**BMI1 (Polycomb complex protein BMI-1) in Homo sapiens**

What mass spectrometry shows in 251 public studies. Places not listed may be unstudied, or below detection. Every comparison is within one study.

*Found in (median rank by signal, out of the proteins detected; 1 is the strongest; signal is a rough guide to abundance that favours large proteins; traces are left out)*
OPM-2 cells: rank 1500 of 8100 (1 study)
LP-1 cells: rank 1800 of 8100 (1 study)
cultured cancer cells: rank 2300 of 8300 (1 study)
cancer cell lines: rank 2100 of 7300 (1 study)
bone marrow plasma cells: rank 1600 of 3900 (1 study)
colorectal tumor: rank 2600 of 10000 (1 study)
HEK293T cells (Homo sapiens with Severe acute respiratory syndrome coronavirus 2): rank 1900 of 5200 (1 study)
OV231 cells: rank 2200 of 7200 (1 study)
ERα-CALUX cells: rank 1900 of 4700 (1 study)
NLF cells: rank 1700 of 3600 (1 study)
SK-MEL-147 cells: rank 2600 of 8000 (1 study)
cultured breast cell line: rank 2500 of 6900 (1 study)
prostate cancer cells: rank 3000 of 9600 (1 study)
NCI-H929 cells: rank 2800 of 8500 (1 study)
adrenal gland: rank 2400 of 6300 (1 study)
MM.1S cells: rank 2500 of 6400 (4 studies, 1500 to 4600)
KG-1a cells: rank 2400 of 6000 (1 study)
OCI cells: rank 1700 of 2900 (1 study)
SK-MEL-239 cells: rank 2200 of 4700 (1 study)
Kasumi-1 cells: rank 2400 of 5900 (1 study)
SD-1 cells: rank 2400 of 5700 (1 study)
memory T cells: rank 2400 of 5500 (1 study)
OCI-Ly1 cells: rank 2900 of 7900 (1 study)
Merkel cell carcinoma xenograft tumor (Homo sapiens with Mus musculus): rank 3400 of 11000 (1 study)
A673 cells: rank 2600 of 6300 (1 study)
OCI-AML5 cells: rank 2600 of 5900 (1 study)
THP-1 cells (Homo sapiens with Semliki Forest virus): rank 2400 of 4900 (1 study)
SK-N-BE(2) cells: rank 2500 of 5600 (1 study)
HEL92.1.7 cells: rank 2600 of 5800 (1 study)
U937 cells: rank 2600 of 5800 (5 studies, 2000 to 3200)
BT40 cells: rank 2400 of 4600 (1 study)
ML-2 cells: rank 2700 of 5800 (1 study)
peripheral blood leukocytes: rank 2200 of 4100 (1 study)
JJN-3 cells: rank 3200 of 8400 (1 study)
pancreatic neuroendocrine neoplasm: rank 3000 of 7000 (1 study)
HL-60 cells: rank 2700 of 5700 (1 study)
medulloblastoma tumor: rank 3300 of 8300 (1 study)
CD4+CCR6+ T cells: rank 2600 of 5000 (1 study)
glioma stem cells: rank 3100 of 7000 (1 study)
skin tumor: rank 2900 of 6500 (1 study)
SK-N-BE(2) cells (Homo sapiens with Human alphaherpesvirus 3): rank 2700 of 5600 (1 study)
A375 cells: rank 3200 of 7400 (4 studies, 2600 to 3900)
NCI-H1975 cells: rank 3300 of 7900 (1 study)
RH36 cells: rank 2400 of 4300 (1 study)
PLB-985 cells: rank 2900 of 5900 (1 study)
U2OS cells: rank 3000 of 6400 (11 studies, middle half 2200 to 3700)
HEK293T cells: rank 2900 of 5800 (15 studies, middle half 2200 to 4200)
DLD-1 cells: rank 2900 of 5800 (2 studies, 1700 to 4100)
pleura: rank 2800 of 5500 (1 study)
EOL-1 cells: rank 2900 of 5900 (1 study)
THP-1 cells: rank 3000 of 6100 (9 studies, middle half 2500 to 3800)
BLM cells: rank 3400 of 7700 (1 study)
naive T cells: rank 2800 of 5400 (1 study)
RKO cells: rank 3300 of 7100 (2 studies, 2900 to 3600)
22Rv1 cells: rank 3300 of 7300 (1 study)
HEK293 cells: rank 3300 of 7100 (19 studies, middle half 2600 to 3900)
OCI-AML3 cells: rank 3000 of 6000 (1 study)
HSMM-C3 cells: rank 2500 of 4100 (1 study)
QH cells: rank 2300 of 3500 (1 study)
SH-SY5Y cells: rank 3400 of 7500 (7 studies, 1900 to 5800)
Mono-Mac-6 cells: rank 3100 of 6000 (1 study)
LGG275 astrocytoma cells: rank 2900 of 5300 (1 study)
UT-7 cells: rank 3100 of 5900 (1 study)
HCT116 cells: rank 3300 of 6700 (9 studies, middle half 2300 to 5100)
BT-549 cells: rank 3400 of 7000 (1 study)
SKM-1 cells: rank 3100 of 6000 (1 study)
MOLM-13 cells: rank 3100 of 5800 (1 study)
KG-1 cells: rank 3100 of 6000 (1 study)
Caki-1 cells: rank 2300 of 3400 (1 study)
fibroblasts: rank 3500 of 7600 (1 study)
TIG-3 cells: rank 3300 of 6700 (1 study)
THP-1 macrophages: rank 3000 of 5500 (1 study)
T-REx-293 cells: rank 3900 of 8900 (1 study)
peripheral blood AML blasts: rank 3100 of 5500 (1 study)
MM6 cells: rank 3200 of 5900 (1 study)
SET-2 cells: rank 3200 of 5900 (1 study)
Huh7 cells (Homo sapiens with Severe acute respiratory syndrome coronavirus 2): rank 3600 of 7600 (1 study)
pancreatic cancer cells: rank 3000 of 5100 (2 studies, 2000 to 4000)
MV4-11 cells: rank 3200 of 6000 (1 study)
KBM-7 cells: rank 3700 of 7500 (1 study)
SUM159PT cells: rank 3300 of 6000 (2 studies, 3100 to 3500)
Flp-In T-REx 293 cells: rank 3900 of 8300 (1 study)
neural progenitor cells: rank 3700 of 7500 (2 studies, 2600 to 4800)
NB4 cells: rank 3300 of 6000 (1 study)
pericytes: rank 3500 of 6500 (1 study)
gastric cancer cell lines: rank 3700 of 7500 (1 study)
SIG-M5 cells: rank 3300 of 5800 (1 study)
iPSC-derived midbrain progenitor cells: rank 3500 of 6700 (1 study)
293T cells: rank 3800 of 7600 (1 study)
TT cells: rank 3900 of 8100 (1 study)
HFFF2 cells: rank 3500 of 6700 (1 study)
MDA-MB-231 cells: rank 3200 of 5400 (10 studies, middle half 2600 to 3500)
293T cells (Homo sapiens with Severe acute respiratory syndrome coronavirus 2): rank 3800 of 7600 (1 study)
U1 cells (Homo sapiens with Human immunodeficiency virus 1): rank 3500 of 6400 (1 study)
A2780 cells: rank 3800 of 7600 (2 studies, 2900 to 4800)
Huh7 cells: rank 3700 of 7200 (5 studies, 2400 to 6400)
OCI-AML2 cells: rank 3200 of 5200 (2 studies, 3000 to 3400)
medulloblastoma: rank 3900 of 7700 (2 studies, 3300 to 4500)
ME-1 cells: rank 3400 of 5800 (1 study)
MCF7 cells: rank 3500 of 6400 (5 studies, 2600 to 3800)
prostate cancer organoids: rank 3700 of 7100 (1 study)
RS4;11 cells: rank 3400 of 5800 (1 study)
A431 cells: rank 4000 of 8000 (2 studies, 3900 to 4000)
MelJuSo cells: rank 3600 of 6700 (1 study)
AGS cells: rank 3600 of 6500 (2 studies, 3500 to 3600)
pericytes (Homo sapiens with Human immunodeficiency virus 1 with Severe acute respiratory syndrome coronavirus 2): rank 3600 of 6500 (1 study)
RD cells: rank 3200 of 5100 (1 study)
HT-1080 cells: rank 4100 of 8200 (1 study)
patient-derived tumoroids: rank 3700 of 6600 (1 study)
mobilized peripheral blood CD34+ cells: rank 4100 of 8300 (1 study)
LUHMES cells: rank 3100 of 4700 (2 studies, 2400 to 3800)
HEK293 Flp-In cells: rank 4200 of 8400 (1 study)
CD34+ hematopoietic stem/progenitor cells: rank 3800 of 7000 (1 study)
HFFF2 cells (Homo sapiens with Human betaherpesvirus 5): rank 3800 of 6800 (1 study)
peripheral blood leukemia cells: rank 3400 of 5600 (2 studies)
leukemic stem/progenitor cells: rank 4100 of 7800 (1 study)
T47D cells: rank 3800 of 6900 (1 study)
PANC-1 cells: rank 3900 of 7200 (4 studies, 3200 to 5200)
NCI-H1568 cells: rank 3900 of 7200 (1 study)
HepG2 cells: rank 4200 of 8200 (3 studies, 3100 to 4300)
PC-3 cells: rank 4100 of 7700 (2 studies, 3300 to 4900)
kidney tubulointerstitium: rank 3900 of 6800 (1 study)
pancreas: rank 3700 of 6200 (1 study)
pericytes (Homo sapiens with Severe acute respiratory syndrome coronavirus 2): rank 3800 of 6500 (1 study)
pancreatic islets: rank 3900 of 6900 (1 study)
A549 cells (Homo sapiens with Influenza A virus): rank 4400 of 8800 (2 studies, 3300 to 5600)
Caco-2 cells: rank 3700 of 6000 (2 studies, 3500 to 3900)
NCI-H660 cells: rank 4600 of 9500 (1 study)
HAP1 cells: rank 4000 of 7100 (4 studies, 3300 to 5300)
AML blasts: rank 3400 of 5000 (1 study)
Ishikawa cells: rank 4000 of 6800 (1 study)
luminal progenitor cells: rank 3700 of 5800 (1 study)
SK-MEL-2 cells: rank 3900 of 6600 (1 study)
foreskin fibroblasts: rank 4100 of 7200 (1 study)
Jurkat cells: rank 3900 of 6500 (6 studies, 2400 to 5200)
exocrine pancreas parenchyma: rank 3700 of 5900 (1 study)
mesenchymal stem cells: rank 4100 of 7200 (2 studies, 3000 to 5200)
Huh7 cells (Homo sapiens with SARS coronavirus): rank 3900 of 6500 (1 study)
K562 cells: rank 4200 of 7500 (6 studies, 830 to 5300)
LPS141 cells: rank 4000 of 6600 (1 study)
PL-21 cells: rank 3700 of 5700 (1 study)
D283 Med cells: rank 4800 of 9600 (1 study)
KM12 cells: rank 4000 of 6700 (1 study)
AML cells: rank 3800 of 6000 (1 study)
breast: rank 3800 of 5900 (1 study)
BE(2)-C cells: rank 4300 of 7400 (1 study)
MEG-01 cells: rank 4300 of 7300 (2 studies, 3800 to 4700)
embryoid bodies: rank 4300 of 7200 (1 study)
stem cell-derived cerebral organoids: rank 3700 of 5600 (1 study)
PEO1 cells: rank 4000 of 6300 (1 study)
MCF10A cells: rank 4000 of 6300 (1 study)
VCaP cells: rank 4300 of 7100 (1 study)
A549 cells: rank 4400 of 7500 (6 studies, 3500 to 5200)
low-grade serous ovarian carcinoma cell lines: rank 3800 of 5500 (1 study)
neural stem cells: rank 4900 of 8400 (2 studies, 3800 to 6000)
Flp-In 293 cells: rank 4700 of 7700 (1 study)
COR-L24 cells: rank 5000 of 8500 (1 study)
OV81.2 cells: rank 4600 of 7200 (1 study)
colorectal cancer organoids: rank 4400 of 6400 (1 study)
OVCAR-3 cells: rank 4800 of 7300 (1 study)
KYSE-270 cells: rank 5000 of 8300 (1 study)
DAOY cells: rank 4700 of 7000 (1 study)
articular chondrocytes: rank 4700 of 7200 (1 study)
SW620 cells: rank 4600 of 6500 (1 study)
H460 cells: rank 4600 of 6500 (1 study)
NB1 cells: rank 4600 of 6700 (1 study)
1321N1 cells: rank 5900 of 11000 (1 study)
LNCaP cells: rank 5100 of 7800 (2 studies, 4300 to 5800)
lentoid bodies: rank 5400 of 8700 (1 study)
LS180 cells: rank 6100 of 11000 (1 study)
SU.86.86 cells: rank 5200 of 7900 (1 study)
iPSC-derived macrophages: rank 5600 of 9100 (1 study)
lung: rank 5500 of 8800 (1 study)
SK-MEL-28 cells: rank 6200 of 11000 (1 study)
1BR3-hTERT cells: rank 5100 of 7400 (1 study)
HMy2.C1R cells: rank 5300 of 7700 (1 study)
ovarian tumor: rank 5800 of 8900 (1 study)
iPSC-derived neural cells: rank 5700 of 8300 (1 study)

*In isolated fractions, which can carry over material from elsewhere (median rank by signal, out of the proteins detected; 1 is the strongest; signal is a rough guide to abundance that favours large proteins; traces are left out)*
HL-60 cells, nucleus: rank 480 of 1900 (1 study)

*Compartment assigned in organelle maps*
nucleus: U2OS cells
nucleus/chromatin: U2OS cells
chromatin: THP-1 cells

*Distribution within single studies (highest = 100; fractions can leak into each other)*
HT-29 cells 100, RKO cells 75, induced pluripotent stem cells 25
KG-1a cells 100, SD-1 cells 99, Kasumi-1 cells 95, OCI-AML5 cells 90, down to PL-21 cells 36
TT cells 100, COR-L24 cells 53, SU.86.86 cells 33, KYSE-270 cells 31
SK-MEL-147 cells 100, LPS141 cells 85, MCF7 cells 75, NCI-H1975 cells 70, down to NCI-H2030 cells 17
GIN8 cells 100, GIN31 cells 48, GIN28 cells 34
fractions of neural stem cells: nucleus 100, whole 21, cytosol 10

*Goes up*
HIV-1 and SARS-CoV-2 co-infection vs mock [primary human brain astrocytes cultured from healthy cortical tissue]: 1.6x (n=3)
development group (neonates and infants) vs children and adults [brain microvessels isolated from post-mortem human cortex]: 2.7x (n=10)
embryoid bodies vs iPSCs [embryoid bodies differentiated from human hi12 iPSCs vs human hi12 induced pluripotent stem cells]: 1.7x (n=3)
BRG1 knockout after 8 months vs early time point [human HCT116 colorectal cancer cells]: 1.4x (n=2)
CB039 (24 h) vs DMSO [human HCT-116 colon cancer cells]: 1.5x (n=4)
cPDS vs untreated [human HEK293T cells]: 1.5x (n=5)
cysteine-free medium vs complete medium (24 h) [human HEK293T cells]: 1.5x (n=4)
25 µM mitragynine (24 h) vs DMSO vehicle [human HT-29 colorectal adenocarcinoma cells]: 3.3x (n=5)
day 17 of differentiation vs day 0 [human induced pluripotent stem cells differentiated into keratinocytes in culture]: 1.9x (n=5)
tamoxifen-resistant (TAMR) vs parental, both serum-starved and unstimulated [human MCF7 breast cancer cells]: 1.5x (n=3)
DOT1L inhibitor plus EZH2 inhibitor vs DMSO [human OCI-Ly18 diffuse large B cell lymphoma cells]: 2.6x (n=4)
STAU1 knockdown vs control [human RD embryonal rhabdomyosarcoma cells]: 1.7x (n=3)
4 days vs 0 min of differentiation [human pluripotent stem cells differentiating into cerebral organoids]: 1.7x (n=4)
8 days vs 0 min of differentiation [human pluripotent stem cells differentiating into cerebral organoids]: 1.8x (n=4)
tRNALeu(TAA) transfection vs no tRNA, both with 100 nM camptothecin [human TOV-112D ovarian cancer cells treated with transfection reagent]: 1.5x (n=3)

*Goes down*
doxycycline-induced EWSR1-FLI1 knockdown vs untreated [human A673 Ewing sarcoma cells with doxycycline-inducible EWSR1-FLI1 shRNA]: 1.5x (n=3)
24 h after induction vs uninduced, both DMSO vehicle [chromatin fraction of human BLaER1 cells]: 1.7x (n=3)
doxycycline-induced EWSR1-FLI1 knockdown vs untreated [human CHLA-10 Ewing sarcoma cells with doxycycline-inducible EWSR1-FLI1 shRNA]: 1.8x (n=3)
menadione vs untreated [human DU145 prostate cancer cells]: 2.1x (n=4)
Orf9b expression vs mock, in TOM70 knockdown cells [human HEK293 cells grown on glucose medium]: quantified only in TOM70 KD mock (n=4)
14 days on 2D polystyrene vs day 0 [CD34-positive hematopoietic stem cells from mobilized peripheral blood of healthy donors, expanded in vitro]: 2.6x (n=4)
PHD2 and GSTP1 double knockout vs control [human HT29 colorectal cancer cells]: 2.3x (n=3)
iPSC 201B7 vs parental dermal fibroblasts [human induced pluripotent stem cells 201B7 vs human dermal fibroblasts HDF1388 in culture]: 1.6x (n=3)
differentiation day 3 (72 h) vs proliferating myoblasts (day -1) [immortalized human KM155C25 skeletal muscle satellite cells]: 1.4x (n=3)
differentiation day 4 (96 h) vs proliferating myoblasts (day -1) [immortalized human KM155C25 skeletal muscle satellite cells]: 1.5x (n=3)
palbociclib (7 days) vs DMSO, in serum-containing medium [human MDA-MB-231 breast cancer cells]: 1.9x (n=2)
palbociclib (7 days) vs DMSO, serum-free medium for the last 24 h [human MDA-MB-231 breast cancer cells]: 1.9x (n=3)
day 18 vs day 0 of neuronal induction, 2D culture [human ReNcell neural stem cells differentiated into neurons]: 1.3x (n=2)
palbociclib alone (enlarged) vs palbociclib plus Torin1 for 6 days [human RPE1 cells arrested in G1 with palbociclib]: 1.6x (n=3)
enlarged cells vs contact-inhibited cells, both in palbociclib for 6 days [human RPE1 cells arrested in G1 with palbociclib]: 1.4x (n=3)
PMA-differentiated M0 macrophages vs undifferentiated THP-1 monocytes [PMA-differentiated human THP-1 macrophages vs human THP-1 cells]: 2.6x (n=3)
Nutlin-3a (24 h) vs DMSO, in parental cells [human U2OS osteosarcoma cells]: 1.6x (n=10)
Nutlin-3a (24 h) vs DMSO, in RFX7 knock-out cells [human U2OS osteosarcoma cells]: 1.5x (n=10)
TBXT-inhibiting DARPin D4 vs control DARPin E3_5, both with non-targeting sgRNA [human UM-Chor1 chordoma cells expressing Cas9]: quantified only in control (n=3)
TBXT-inhibiting DARPin D4 vs control DARPin E3_5, both with IGFBP3 knockout [human UM-Chor1 chordoma cells expressing Cas9]: 1.7x (n=3)

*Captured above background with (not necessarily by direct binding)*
HA-EDEM2 pull-down vs empty vector pull-down [anti-HA pull-downs from human A375 melanoma cells]: 6.1x (n=3)
anti-PD-L1 proximity biotinylation pull-down vs IgG1 isotype control [streptavidin pull-downs of surface proximity-biotinylated proteins from human BLM melanoma cells]: 3.3x (n=3)
RING1B pull-down vs IgG control, cycling cells [anti-RING1B pull-downs from human fibroblasts vs anti-IgG pull-downs from human fibroblasts]: quantified only in Cycling RING1B (n=3)
RING1B pull-down vs IgG control, quiescent cells [anti-RING1B pull-downs from human fibroblasts vs anti-IgG pull-downs from human fibroblasts]: quantified only in Quiescent RING1B (n=3)
anti-IGF2BP3 pull-down vs control IgG, DMSO vehicle [anti-IGF2BP3 or control IgG immunoprecipitates from human HCT116 cells]: quantified only in IGF2BP3 DMSO (n=3)
anti-IGF2BP3 pull-down vs control IgG, tunicamycin [anti-IGF2BP3 or control IgG immunoprecipitates from human HCT116 cells]: quantified only in IGF2BP3 tunicamycin (n=3)
anti-IGF2BP3 pull-down with RNase wash vs control IgG, DMSO vehicle [anti-IGF2BP3 or control IgG immunoprecipitates from human HCT116 cells]: quantified only in IGF2BP3 DMSO RNase (n=3)
TurboID-TAp53β pull-down vs TurboID alone [streptavidin pull-downs from human U2OS Flp-In T-REx cells expressing TurboID fusions, induced with tetracycline for 24 h]: quantified only in TAp53β (n=3)
TurboID-Δ133p53α pull-down vs TurboID alone [streptavidin pull-downs from human U2OS Flp-In T-REx cells expressing TurboID fusions, induced with tetracycline for 24 h]: quantified only in Δ133p53α (n=3)
TurboID-Δ40p53α pull-down vs TurboID alone [streptavidin pull-downs from human U2OS Flp-In T-REx cells expressing TurboID fusions, induced with tetracycline for 24 h]: quantified only in Δ40p53α (n=3)

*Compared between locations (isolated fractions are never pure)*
HT-29 cells vs iPSCs [Homo sapiens]: 4x higher (n=3)
CD44-negative GLAST-negative oligodendrocyte-like cells vs CD44-positive GLAST-positive astrocyte-like cells [sorted cells of the IDH1-mutant astrocytoma-derived line LGG275 after growth factor withdrawal]: 1.9x higher (n=3)
nucleus vs whole cell input [human neural stem cells]: 4.1x higher (n=4)
nucleus vs cytosol [human neural stem cells]: 8.5x higher (n=4)
RKO cells vs iPSCs [Homo sapiens]: 3x higher (n=3)

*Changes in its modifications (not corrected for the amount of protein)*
S251 phosphorylation (P35226): cisplatin for 24 h vs untreated, V5-CT45 cells [human OVCAR5 ovarian cancer cells]: 1.7x higher (n=4)
S316 phosphorylation (P35226): 30 min anti-IgM stimulation vs unstimulated, both with DMSO solvent [human BL-2 Burkitt lymphoma cells]: 2.1x higher (n=2)
T323 phosphorylation (P35226): MRTX1257 (24 h) vs DMSO [human NCI-H358 lung cancer cells]: 2.6x lower (n=4)